RAP1A (Uncharacterized protein) in Equus caballus

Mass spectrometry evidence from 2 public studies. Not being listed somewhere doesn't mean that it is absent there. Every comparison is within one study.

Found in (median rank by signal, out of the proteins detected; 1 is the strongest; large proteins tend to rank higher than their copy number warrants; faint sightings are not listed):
• left ventricle [#510 of 4500 (1 study)]
• right ventricle [#530 of 4600 (1 study)]
• left atrium [#600 of 4500 (1 study)]
• right atrium [#640 of 4800 (1 study)]
• articular cartilage [#720 of 3000 (1 study)]